== Plasmodium falciparum PF11_0240 (Dynein heavy chain-like protein 2) ==

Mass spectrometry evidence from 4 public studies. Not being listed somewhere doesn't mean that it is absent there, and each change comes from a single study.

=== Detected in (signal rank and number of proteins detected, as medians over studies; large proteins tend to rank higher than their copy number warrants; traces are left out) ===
- stage V gametocytes  #520 of 2300 (1 study)
- ookinetes  #550 of 1400 (1 study)
- gametocytes  #1800 of 3500 (2 studies, 1300 to 2300)
- cultured cells  #2400 of 4100 (1 study)

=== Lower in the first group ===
- Plasmodium falciparum parasites in cultured human red blood cells, whole cell lysate | GID1 knockout vs wild type | 1.7× (n=5)
- Plasmodium falciparum parasites in cultured human red blood cells, whole cell lysate | GID2 knockout vs wild type | 6.6× (n=5)
- Plasmodium falciparum IGP2 gametocytes in cultured human red blood cells | DPL deletion vs wild type, day 6 | 7.9× (n=4)
- Plasmodium falciparum IGP2 gametocytes in cultured human red blood cells | DPL deletion vs wild type, day 9 | 8.7× (n=4)
- Plasmodium falciparum IGP2 gametocytes in cultured human red blood cells | DPL deletion vs wild type, day 12 | 11× (n=4)